# Protein composition of human vitreous humor from eyes with idiopathic epiretinal membrane or macular hole [1-318 of 637]

Vitreous humor was collected during vitrectomy from patients with an idiopathic epiretinal membrane, a fibrotic sheet that grows on the inner retinal surface and distorts vision, or with an idiopathic macular hole, a full-thickness defect at the centre of the retina. The samples were cleared of cellular debris, digested and measured with isobaric tandem mass tags. This page treats the two patient groups together as one material.

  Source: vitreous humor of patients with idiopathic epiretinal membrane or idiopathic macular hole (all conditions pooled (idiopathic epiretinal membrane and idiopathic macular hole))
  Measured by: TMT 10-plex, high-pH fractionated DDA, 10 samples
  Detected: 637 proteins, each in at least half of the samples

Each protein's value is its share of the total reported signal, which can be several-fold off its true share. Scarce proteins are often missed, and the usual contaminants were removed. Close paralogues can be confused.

Symbol	Share (%)
ALB	23
TF	8.1
CLU	2.3
SERPINA1	1.8
C4A	1.8
C3	1.8
HPX	1.5
A2M	1.5
SERPINF1	1.4
GC	1.2
RBP3	1.1
P0DOX5	1.1
APOA1	1.1
HP	1.1
CP	0.95
APOA4	0.92
IGHG2	0.78
APOE	0.75
SERPINA3	0.69
CTSD	0.68
CLSTN1	0.66
CST3	0.66
CFB	0.65
GSN	0.62
PLG	0.58
CFH	0.58
P0DOX7	0.56
SERPINC1	0.54
FCGBP	0.51
APLP2	0.46
AFM	0.46
ENPP2	0.45
CFI	0.41
PTGDS	0.41
F2	0.4
NRXN3	0.4
IGHA1	0.38
KNG1	0.37
PSAP	0.37
HBB	0.35
IGLC2	0.35
ORM1	0.34
CPE	0.34
TTR	0.34
ITIH2	0.33
HSPG2	0.32
FN1	0.32
ITIH4	0.32
GPX3	0.31
C5	0.31
EFEMP1	0.3
C9	0.3
AHSG	0.29
SCG3	0.29
SEMA7A	0.29
FSTL5	0.29
APLP1	0.28
SPP1	0.28
VCAN	0.27
ITIH1	0.27
APOH	0.27
AZGP1	0.26
FGA	0.26
COL2A1	0.25
NRCAM	0.25
AGRN	0.24
C7	0.24
SERPING1	0.24
SERPINI1	0.24
SERPIND1	0.24
SERPINA6	0.24
APP	0.23
PTPRZ1	0.23
HEXB	0.23
OPTC	0.23
HRG	0.23
DKK3	0.23
FGB	0.22
APOA2	0.22
A1BG	0.22
PKM	0.21
FSTL1	0.21
WIF1	0.21
SPON1	0.21
LRP1	0.2
SPARCL1	0.2
ASAH1	0.2
CNDP1	0.2
CRTAC1	0.2
FGG	0.2
NPC2	0.19
LSAMP	0.19
AGT	0.19
C1S	0.19
VIM	0.19
RBP4	0.18
FAM3C	0.18
CPAMD8	0.18
FBN1	0.18
LRG1	0.17
ECM1	0.17
C2	0.17
VTN	0.17
CDH2	0.16
PROS1	0.16
C1R	0.16
LYZ	0.16
AMBP	0.16
CHGA	0.16
UBA52	0.16
PAPPA2	0.16
MMP2	0.16
C6	0.16
IGLL5	0.15
F5	0.15
FBLN1	0.15
SERPINA4	0.14
COL1A2	0.14
LTBP2	0.14
CALR	0.14
VGF	0.14
B4GAT1	0.14
RNASE1	0.14
C8A	0.14
C8B	0.14
NUCB1	0.14
COL6A1	0.13
CHI3L1	0.13
ACTB	0.13
SEMA4B	0.13
FRZB	0.13
TIMP1	0.13
GM2A	0.13
IGHG4	0.13
CTSB	0.13
KLKB1	0.13
MEGF8	0.12
SERPINF2	0.12
CLUL1	0.12
ATRN	0.12
COL18A1	0.12
CHGB	0.12
SEZ6	0.12
SAA4	0.11
IGHV3-30-5	0.11
TNC	0.11
COL9A1	0.11
SPOCK1	0.11
MST1	0.11
PRKCSH	0.11
NELL2	0.11
FSTL4	0.11
RS1	0.11
TNXB	0.11
CHRDL1	0.11
IGFBP7	0.1
CNTN1	0.1
PRDX1	0.099
F10	0.099
CD14	0.098
QSOX1	0.097
IGHG3	0.097
CHL1	0.096
IL6ST	0.096
BCAN	0.095
ITIH5	0.094
SERPINA7	0.094
HPR	0.092
HSPA13	0.09
NTM	0.09
PEBP1	0.09
OAF	0.089
HBA1	0.087
ENO1	0.087
PGLYRP2	0.087
ERAP1	0.086
IGHM	0.086
TNR	0.086
RELN	0.086
LUM	0.086
GRIA4	0.085
GNS	0.085
P0DOX2	0.085
PEBP4	0.084
MYOC	0.084
IGLV1-47	0.084
SERPINE3	0.083
APOC2	0.083
CADM1	0.082
ATP6AP1	0.081
IGLV1-51	0.081
HABP2	0.08
SEMA3F	0.08
MINPP1	0.08
YWHAZ	0.08
NRXN2	0.079
MEGF10	0.078
ORM2	0.076
SERPINA5	0.076
PTPRS	0.075
IGFBP5	0.075
CRYBB2	0.075
TGFB2	0.075
CD163	0.074
ABI3BP	0.073
PLXNB2	0.072
OLFM1	0.072
DAG1	0.072
FUCA2	0.071
PLOD1	0.071
SDF4	0.07
BTD	0.069
GAPDH	0.069
HSPA5	0.069
ITIH3	0.068
LDHA	0.068
IGKC	0.068
IGLV7-46	0.068
LCP1	0.067
COLEC12	0.066
DPP7	0.066
CTSF	0.066
MGAT5	0.065
SPOCK2	0.064
HSP90B1	0.064
IGHV3-7	0.064
SCG2	0.063
APOC1	0.063
APOL1	0.062
CALM1	0.062
GAA	0.061
GALC	0.06
VASN	0.06
IGFBP2	0.059
HSPA8	0.059
HEXA	0.059
NEO1	0.058
PRDX2	0.058
TMSB4X	0.058
CLEC3B	0.058
APOC3	0.058
PLD3	0.058
CFD	0.058
C4B	0.057
CA1	0.056
NPTX2	0.056
C8G	0.056
TGFBI	0.055
CA10	0.055
CD44	0.054
PLBD2	0.054
PCSK2	0.054
GALNT2	0.053
APOD	0.052
COL11A1	0.052
OMG	0.052
VLDLR	0.051
CRYAA	0.051
CADM4	0.051
IGFALS	0.051
LGALS3BP	0.05
SEMA3A	0.05
F9	0.05
CTSL	0.049
SELENBP1	0.049
GBA1	0.048
B2M	0.048
IGFBP6	0.048
SOD1	0.048
TIMP2	0.048
CTSA	0.048
RTBDN	0.047
HBD	0.047
SPARC	0.047
NCAM1	0.046
MDH1	0.045
NFASC	0.044
NPTX1	0.043
TMEM132A	0.043
PGK1	0.043
CDHR1	0.043
CACHD1	0.043
IGHV5-51	0.043
HYOU1	0.042
TWSG1	0.042
CPB2	0.042
CLN5	0.041
PAM	0.041
GPLD1	0.041
CTSZ	0.041
LEFTY2	0.041
MAN2A1	0.041
CPQ	0.04
SEZ6L	0.04
DSP	0.04
IGFBP4	0.04
PLA2G15	0.039
PON1	0.039
MSTN	0.038
RNASE4	0.038
IGHV3-43D	0.038
C1RL	0.038
ALDH1A1	0.038
LINGO3	0.037
SHBG	0.037
DNASE2	0.037
CDON	0.036
IMPG1	0.036
ADA2	0.036
NEGR1	0.036
FABP5	0.036
CLSTN2	0.035
CARTPT	0.035
NAGA	0.035
GAS6	0.035
YWHAE	0.035
PPIA	0.035
CNTNAP2	0.034

Plasma-derived proteins lead the list, including albumin, serotransferrin, complement components, alpha-1-antitrypsin and apolipoproteins, as expected for a fluid that exchanges with blood across the blood–retinal barrier. Proteins characteristic of the eye also rank high, such as pigment epithelium-derived factor, retinol-binding protein 3 (interphotoreceptor retinoid-binding protein) and prostaglandin-H2 D-isomerase, along with neuronal proteins like calsyntenin-1 and neurexin-3. All donors had retinal disease needing surgery, so this is not a profile of healthy vitreous.